Title: TG 57:4

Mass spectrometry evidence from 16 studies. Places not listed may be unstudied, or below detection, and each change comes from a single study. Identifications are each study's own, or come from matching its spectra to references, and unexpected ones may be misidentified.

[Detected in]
• liver (Mus musculus) — 3 studies
• blood plasma (Homo sapiens) — 1 study
• Huh-7 Lok cells (Homo sapiens) — 1 study
• liver (Homo sapiens) — 1 study
• subcutaneous adipose tissue (Homo sapiens) — 1 study
• visceral adipose tissue (Homo sapiens) — 1 study
• A375 cells (Homo sapiens) — 1 study
• Hep3B cells (Homo sapiens) — 1 study
• sciatic nerve (Mus musculus) — 1 study
• epididymal adipose tissue (Mus musculus) — 1 study
• skeletal muscle (Mus musculus) — 1 study
• kidney (Mus musculus) — 1 study
• inguinal adipose tissue (Mus musculus) — 1 study
• perigonadal adipose tissue (Mus musculus) — 1 study
• blood plasma (Rattus norvegicus) — 1 study
• supraspinatus muscle (Rattus norvegicus) — 1 study
• blood serum (Rattus norvegicus) — 1 study
• heart (Rattus norvegicus) — 1 study
• kidney (Rattus norvegicus) — 1 study
• liver (Rattus norvegicus) — 1 study

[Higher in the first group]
• plasma of obese postmenopausal breast cancer survivors on the Ornish diet weight-loss program; 1 month vs baseline on the Ornish diet: 2.2-fold (n=10)
• plasma of obese postmenopausal breast cancer survivors on the Ornish diet weight-loss program; 6 months vs baseline on the Ornish diet: 2.2-fold (n=10)
• plasma of obese postmenopausal breast cancer survivors on the South Beach diet weight-loss program; 1 month vs baseline on the South Beach diet: 2.1-fold (n=10)
• plasma of obese postmenopausal breast cancer survivors on the South Beach diet weight-loss program; 6 months vs baseline on the South Beach diet: 2.4-fold (n=10)
• human Hep3B cells expressing wild-type PNPLA3; oleic acid (24 h) vs basal medium, in wild-type PNPLA3 cells: 1.9-fold (n=12)